SRI Uncharacterized protein in Gallus gallus

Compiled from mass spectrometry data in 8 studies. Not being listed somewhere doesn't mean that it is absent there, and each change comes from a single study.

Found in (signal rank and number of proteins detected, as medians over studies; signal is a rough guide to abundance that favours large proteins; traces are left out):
- liver	#350 of 5300 (1 study)
- midbrain	#540 of 5800 (1 study)
- bursa of Fabricius (Gallus gallus with Reticuloendotheliosis virus)	#740 of 5600 (1 study)
- brain	#850 of 6300 (1 study)
- DT40 cells	#1600 of 5100 (2 studies, 1300 to 1900)
- chondrogenic micromass culture	#3400 of 5900 (1 study)

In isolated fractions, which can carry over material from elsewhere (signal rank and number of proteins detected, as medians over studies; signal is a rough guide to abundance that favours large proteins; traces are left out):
- DT40 cells, chromatin	#1300 of 5700 (1 study)

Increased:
- day 15 vs day 1 of chondrogenic culture [chondrogenic micromass cultures from chicken embryonic limb bud chondroprogenitor cells]: 2.7-fold (n=3)
- day 6 vs day 1 of chondrogenic culture [chondrogenic micromass cultures from chicken embryonic limb bud chondroprogenitor cells]: 1.6-fold (n=3)

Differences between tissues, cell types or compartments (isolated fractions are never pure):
- migrasomes (collagen) vs cell body [Gallus gallus embryo cells]: 1.4-fold lower (n=3)
- migrasomes (trypsin) vs cell body [Gallus gallus embryo cells]: 1.6-fold lower (n=2)